Title: DUS2 (DRBM domain-containing protein), Gallus gallus

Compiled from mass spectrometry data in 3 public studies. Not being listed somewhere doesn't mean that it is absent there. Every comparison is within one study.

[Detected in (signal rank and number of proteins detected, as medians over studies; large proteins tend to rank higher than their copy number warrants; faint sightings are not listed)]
• midbrain [no. 3800 of 5800 (1 study)]
• chondrogenic micromass culture [no. 3900 of 5900 (1 study)]

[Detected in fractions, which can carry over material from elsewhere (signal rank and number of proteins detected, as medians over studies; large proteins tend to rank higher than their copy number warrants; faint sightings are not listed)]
• DT40 cells, chromatin [no. 1400 of 5700 (1 study)]